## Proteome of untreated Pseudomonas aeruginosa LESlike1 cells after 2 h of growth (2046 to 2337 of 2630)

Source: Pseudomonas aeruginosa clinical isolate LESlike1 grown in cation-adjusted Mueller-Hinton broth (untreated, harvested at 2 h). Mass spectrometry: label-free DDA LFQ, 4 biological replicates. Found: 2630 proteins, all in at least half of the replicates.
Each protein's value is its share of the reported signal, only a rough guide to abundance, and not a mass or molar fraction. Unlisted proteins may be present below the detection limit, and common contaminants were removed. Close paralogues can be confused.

gene	description	share (ppm)
PA1413	Probable transcriptional regulator	7.5
recJ	Single-stranded-DNA-specific exonuclease RecJ	7.5
PA4518	VOC domain-containing protein	7.5
phzE1	anthranilate synthase	7.5
PA3212	Probable ATP-binding component of ABC transporter	7.4
clsA	Cardiolipin synthase A	7.4
PA5061	Poly(3-hydroxyalkanoate) granule-associated protein PhaI	7.4
PA0797	Probable transcriptional regulator	7.4
PA2745	Probable hydrolase	7.4
PA1737	Probable 3-hydroxyacyl-CoA dehydrogenase	7.4
PA0621	Phage tail assembly chaperone-like domain-containing protein	7.3
PA1602	Probable oxidoreductase	7.3
ispE	4-diphosphocytidyl-2-C-methyl-D-erythritol kinase	7.3
ftsW	Probable peptidoglycan glycosyltransferase FtsW	7.3
PA1526	Probable transcriptional regulator	7.3
PA3759	Probable aminotransferase	7.2
nirQ	Denitrification regulatory protein NirQ	7.2
PA3052	Uncharacterized protein	7.1
bglX	Periplasmic beta-glucosidase	7.1
PA2608	Sulfurtransferase	7.1
PA3226	Probable hydrolase	7.1
PA2555	Probable AMP-binding enzyme	7.1
cbiD	Cobalt-precorrin-5B C(1)-methyltransferase	7
carR	Response regulator protein CarR	7
hmuV	Hemin import ATP-binding protein HmuV	7
PA3202	YCII-related domain-containing protein	7
PA1305	Uncharacterized protein	7
PA3402	Multidrug resistance protein MdtA-like barrel-sandwich hybrid domain-containing protein	7
PA1015	HTH-type transcriptional repressor AllR	6.9
PA4132	HTH gntR-type domain-containing protein	6.9
PA1572	ATP-NAD kinase	6.9
PA2551	Probable transcriptional regulator	6.9
PA0179	Probable two-component response regulator	6.9
PA5474	Probable metalloprotease	6.9
motC	MotC	6.9
PA3070	MoxR family ATPase	6.8
PA1825	Transmembrane protein	6.8
PA4162	Probable short-chain dehydrogenase	6.8
UPI000188FC71		6.8
PA3106	Uncharacterized oxidoreductase PA3106	6.7
cysQ	3'(2'),5'-bisphosphate nucleotidase CysQ	6.7
PA4181	B3/B4 tRNA-binding domain-containing protein	6.7
PA1760	Probable transcriptional regulator	6.7
waaA	3-deoxy-D-manno-octulosonic acid transferase	6.7
fliO	Flagellar protein FliO	6.7
PA4543	Purine nucleoside phosphorylase PA4543	6.7
PA0041	Probable hemagglutinin	6.6
PA5428	Probable transcriptional regulator	6.6
pilZ	Type 4 fimbrial biogenesis protein PilZ	6.6
PA2954	DUF1285 domain-containing protein	6.6
PA1679	Uncharacterized protein	6.6
PA3580	Cys-tRNA(Pro)/Cys-tRNA(Cys) deacylase	6.6
PA1872	Peptidase	6.6
ampDh3	N-acetylmuramoyl-L-alanine amidase	6.5
PA2920	Probable chemotaxis transducer	6.5
ccoQ2	Cytochrome c oxidase, cbb3-type, CcoQ subunit	6.5
PA5509	N-formylglutamate amidohydrolase	6.5
PA4396	Probable two-component response regulator	6.5
PA3683	DUF72 domain-containing protein	6.5
phzM	Phenazine-1-carboxylate N-methyltransferase	6.4
PA2909	Cobalt-precorrin-6A reductase	6.4
PA3419	UPF0162 protein PA3419	6.4
PA0925	DUF306 domain-containing protein	6.4
PA4879	AsmA domain-containing protein	6.3
rpmE2	Large ribosomal subunit protein bL31B	6.3
PA0757	histidine kinase	6.3
PA2190	Glucose starvation-inducible protein B	6.3
PA0065	5'-nucleotidase	6.3
PA1103	Flagellar assembly protein FliH	6.2
potD	Putrescine/cadaverine-binding protein	6.2
ambC	AmbC	6.2
ureC	Urease subunit alpha	6.2
PA1965	Lipoprotein	6.2
cmaX	Divalent cation transporter CmaX	6.2
PA5027	UspA domain-containing protein	6.2
PA5137	Solute-binding protein family 3/N-terminal domain-containing protein	6.1
PA1817	SnoaL-like domain-containing protein	6.1
PA1274	Nitroreductase domain-containing protein	6.1
PA3260	Probable transcriptional regulator	6.1
PA1128	Probable transcriptional regulator	6.1
PA5113	DUF3999 domain-containing protein	6.1
phzS	5-methylphenazine-1-carboxylate 1-monooxygenase	6.1
PA5347	Helicase	6
eutB	Ethanolamine ammonia-lyase large subunit	6
PA3932	Probable transcriptional regulator	6
PA4012	Lon N-terminal domain-containing protein	6
PA0558	Methyltransferase type 11 domain-containing protein	6
PA1729	Glutamine amidotransferase domain-containing protein	6
PA0078	OmpA-like domain-containing protein	6
PA0269	Carboxymuconolactone decarboxylase-like domain-containing protein	6
rbsR	Ribose operon repressor RbsR	5.9
PA2536	Probable phosphatidate cytidylyltransferase	5.9
ppkA	non-specific serine/threonine protein kinase	5.9
PA3009	Uncharacterized protein	5.9
PA1066	Probable short-chain dehydrogenase	5.9
PA2607	Sulfurtransferase complex subunit TusB	5.9
PA1530	Uncharacterized protein	5.9
bifA	cyclic-guanylate-specific phosphodiesterase	5.8
PA0832	Metallo-beta-lactamase domain-containing protein	5.8
PA5523	Probable aminotransferase	5.8
PA3969	Metallo-beta-lactamase domain-containing protein	5.8
csaA	CsaA protein	5.8
glnD	Bifunctional uridylyltransferase/uridylyl-removing enzyme	5.8
PA0602	Probable binding protein component of ABC transporter	5.8
PA2680	NADPH:quinone reductase	5.8
PA0565	Carboxymuconolactone decarboxylase-like domain-containing protein	5.8
folA	Dihydrofolate reductase	5.8
PA3671	Probable permease of ABC transporter	5.8
PA2660	Patatin-like phospholipase family protein	5.8
PA2668	Uncharacterized protein	5.8
ssuB1	Aliphatic sulfonates import ATP-binding protein SsuB 1	5.8
PA2281	Probable transcriptional regulator	5.7
PA4933	Transmembrane protein	5.7
ribC	Riboflavin synthase	5.7
PA3923	DUF1302 domain-containing protein	5.7
rimK	Probable alpha-L-glutamate ligase	5.7
PA1044	Copper resistance protein D domain-containing protein	5.7
PA1225	Probable NAD(P)H dehydrogenase	5.6
PA5136	Exo-alpha-sialidase	5.6
PA2949	Probable lipase	5.6
PA0487	Probable molybdenum transport regulator	5.6
PA3289	3-isopropylmalate dehydratase	5.6
PA1340	Glutamate/aspartate import permease protein GltK	5.6
PA1611	Sensory/regulatory protein RpfC	5.6
cobJ	Precorrin-3 methylase CobJ	5.6
PA1088	Methyltransferase domain-containing protein	5.6
UPI0000396401		5.5
rlmG	Ribosomal RNA large subunit methyltransferase G	5.5
PA0756	Probable two-component response regulator	5.5
PA3748	HlyC/CorC family transporter	5.5
murU	N-acetylmuramate alpha-1-phosphate uridylyltransferase	5.5
PA0467	GST N-terminal domain-containing protein	5.5
flhA	Flagellar biosynthesis protein FlhA	5.5
PA4607	DUF3015 domain-containing protein	5.5
mvfR	Multiple virulence factor regulator MvfR	5.5
PA0820	HNH domain-containing protein	5.5
PA3668	Fe-S metabolism associated domain-containing protein	5.5
xcpZ	Type II secretion system protein M	5.4
PA4887	Probable major facilitator superfamily (MFS) transporter	5.4
PA0167	Probable transcriptional regulator	5.4
UPI000351023D		5.4
dctB	C4-dicarboxylate transport sensor protein DctB	5.4
ptsH	Phosphocarrier protein HPr	5.4
phzF1	Trans-2,3-dihydro-3-hydroxyanthranilate isomerase	5.3
PA3250	ABC transporter substrate-binding protein	5.3
flgH	Flagellar L-ring protein	5.3
PA2601	Probable transcriptional regulator	5.3
mttC	Secretion protein MttC	5.3
PA4390	Peptide chain release factor RF-3	5.3
PA2691	FAD/NAD(P)-binding domain-containing protein	5.3
PA2449	HTH-type transcriptional regulatory protein TyrR	5.2
PA4218	Probable transporter	5.2
gtrS	Sensor histidine kinase GtrS	5.2
PA4373	DUF1513 domain-containing protein	5.2
kdpA	Potassium-transporting ATPase potassium-binding subunit	5.2
UPI000188FCA0		5.2
tse4	Toxin protein Tse4	5.2
fliI	Flagellum-specific ATP synthase	5.2
copR	Two-component response regulator, CopR	5.2
PA2572	Probable two-component response regulator	5.2
PA0312	Uncharacterized protein	5.2
PA2727	Protein kinase domain-containing protein	5.2
rsmJ	Ribosomal RNA small subunit methyltransferase J	5.1
PA3023	Probable lipid kinase YegS-like	5.1
pilY1	Type IV pilus biogenesis factor PilY1	5.1
PA2076	Probable transcriptional regulator	5
rluA	Dual-specificity RNA pseudouridine synthase RluA	5
PA3755	Nudix hydrolase domain-containing protein	5
PA5314	(S)-ureidoglycine aminohydrolase cupin domain-containing protein	5
PA3093	CN hydrolase domain-containing protein	5
mltF	Membrane-bound lytic murein transglycosylase F	5
PA1181	Diguanylate cyclase	4.9
PA0436	Probable transcriptional regulator	4.9
sbcD	Nuclease SbcCD subunit D	4.9
PA3682	Isocitrate lyase/phosphoenolpyruvate mutase family protein	4.9
UPI00021205A1		4.9
PA2993	FAD:protein FMN transferase	4.9
PA1601	Probable aldehyde dehydrogenase	4.9
PA3465	Major facilitator superfamily (MFS) profile domain-containing protein	4.8
lpd3	Dihydrolipoyl dehydrogenase 3	4.8
tagJ	Type VI secretion system accessory component TagJ	4.8
PA1117	Uncharacterized protein	4.8
PA4011	Phosphatidic acid phosphatase type 2/haloperoxidase domain-containing protein	4.8
PA4679	Protein TonB	4.8
PA2728	Uncharacterized protein	4.8
PA5008	Heptose kinase	4.7
PA2756	Uncharacterized protein	4.7
pilY2	Type 4 fimbrial biogenesis protein PilY2	4.7
PA0249	Probable acetyltransferase	4.7
wapR	Alpha-1,3-rhamnosyltransferase WapR	4.7
PA1157	Probable two-component response regulator	4.7
glpE	Thiosulfate sulfurtransferase GlpE	4.7
PA0156	Probable Resistance-Nodulation-Cell Division (RND) efflux membrane fusion protein	4.7
PA5231	Probable ATP-binding/permease fusion ABC transporter	4.7
PA2829	Uncharacterized protein	4.7
PA1201	Probable transcriptional regulator	4.6
pdxY	Pyridoxal kinase PdxY	4.6
pyoS5	Pyocin S5	4.6
PA1054	Probable NADH dehydrogenase	4.6
PA3427	Probable short-chain dehydrogenase	4.6
nhaP	Na(+)/H(+) antiporter NhaP	4.6
amrZ	Transcription factor AmrZ	4.6
PA4278	SPOR domain-containing protein	4.6
PA2897	Probable transcriptional regulator	4.6
PA5376	Probable ATP-binding component of ABC transporter	4.6
UPI000188FF2B		4.5
lldD	L-lactate dehydrogenase	4.5
PA0941	Thioredoxin-like fold domain-containing protein	4.5
phoB	Phosphate regulon transcriptional regulatory protein PhoB	4.5
PA3606	tRNA-uridine aminocarboxypropyltransferase	4.5
PA5074	Probable ATP-binding component of ABC transporter	4.4
UPI000188FF3B		4.4
PA0617	Probable bacteriophage protein	4.4
PA3204	Probable two-component response regulator	4.4
PA4129	DUF934 domain-containing protein	4.4
PA1890	Probable glutathione S-transferase	4.4
PA3685	tRNA threonylcarbamoyladenosine biosynthesis protein TsaB	4.4
PA1122	Probable peptide deformylase	4.4
trpF	N-(5'-phosphoribosyl)anthranilate isomerase	4.4
PA0747	methylmalonate-semialdehyde dehydrogenase (CoA acylating)	4.4
PA2033	FAD-binding FR-type domain-containing protein	4.4
PA5306	Lipoprotein	4.4
PA1330	Probable short-chain dehydrogenase	4.4
znuC	Zinc import ATP-binding protein ZnuC	4.4
creC	histidine kinase	4.4
PA1628	Probable 3-hydroxyacyl-CoA dehydrogenase	4.3
PA1263	HTH cro/C1-type domain-containing protein	4.3
PA3689	Probable transcriptional regulator	4.3
holC	DNA polymerase III subunit chi	4.3
recC	RecBCD enzyme subunit RecC	4.3
PA1334	Probable oxidoreductase	4.3
PA5194	Phosphatidic acid phosphatase type 2/haloperoxidase domain-containing protein	4.3
PA1857	DUF808 domain-containing protein	4.3
fleS	Sensor protein kinase FleS	4.3
PA4170	FAD/NAD(P)-binding domain-containing protein	4.3
PA4716	PhzF family phenazine biosynthesis protein	4.3
PA0165	Nucleoside-binding outer membrane protein	4.3
PA4596	Probable transcriptional regulator	4.3
blc	Outer membrane lipoprotein Blc	4.2
PA2559	DUF4946 domain-containing protein	4.2
PA3331	Cytochrome P450	4.2
PA4371	Cytochrome c domain-containing protein	4.2
UPI0003D5AC24		4.2
PA3882	Methyltransferase type 11 domain-containing protein	4.2
PA0641	Probable bacteriophage protein	4.2
PA3526	Probable outer membrane protein	4.2
fruI	phosphoenolpyruvate--protein phosphotransferase	4.2
rsgA	Small ribosomal subunit biogenesis GTPase RsgA	4.2
PA2550	Probable acyl-CoA dehydrogenase	4.1
UPI000188FC9F		4.1
PA0862	TenA family transcriptional regulator	4.1
tse3	Peptidoglycan muramidase Tse3	4.1
PA2318	(S)-ureidoglycine aminohydrolase cupin domain-containing protein	4.1
phoR	Phosphate regulon sensor protein PhoR	4.1
PA4487	DUF2135 domain-containing protein	4.1
UPI000188FA39		4.1
UPI00042F4E4A		4.1
PA3730	DUF1449 family protein	4.1
PA1466	Glutathione S-transferase	4
PA1057	Na+/H+ antiporter subunit E	4
PA0277	Peptidase M48 domain-containing protein	4
PA0951	UPF0761 membrane protein PA0951	4
wbpB	UDP-N-acetyl-2-amino-2-deoxy-D-glucuronate oxidase	4
PA1139	SCP domain-containing protein	4
PA0170	SiaC family regulatory phosphoprotein domain-containing protein	4
mraZ	Transcriptional regulator MraZ	4
PA4533	FAD/FMN-containing dehydrogenase	4
PA5346	HDOD domain-containing protein	4
fadD2	Long-chain-fatty-acid--CoA ligase	4
PA4786	Probable short-chain dehydrogenase	4
sodA	Superoxide dismutase [Mn]	3.9
pppA	PppA	3.9
gph1	Phosphoglycolate phosphatase 1	3.9
PA3340	FimV N-terminal domain-containing protein	3.9
PA5522	Probable glutamine synthetase	3.9
xcpP	Type II secretion system protein N	3.9
PA0918	Cytochrome b561	3.9
aprD	Alkaline protease secretion ATP-binding protein AprD	3.9
PA3934	Oligopeptide transporter, OPT family	3.9
PA0258	Transposase	3.8
UPI0002CA1FB4		3.8
PA1075	DUF2288 domain-containing protein	3.8
PA1295	YcgL domain-containing protein PA1295	3.8
fabH	Beta-ketoacyl-[acyl-carrier-protein] synthase III	3.8
aruH	Arginine--pyruvate transaminase AruH	3.8
PA0040	POTRA domain-containing protein	3.8
PA0360	Sel1 repeat family protein	3.8
PA4902	Probable transcriptional regulator	3.8
ruvC	Crossover junction endodeoxyribonuclease RuvC	3.8
PA1944	ATP-grasp domain-containing protein	3.8
recN	DNA repair protein RecN	3.7
PA4843	diguanylate cyclase	3.7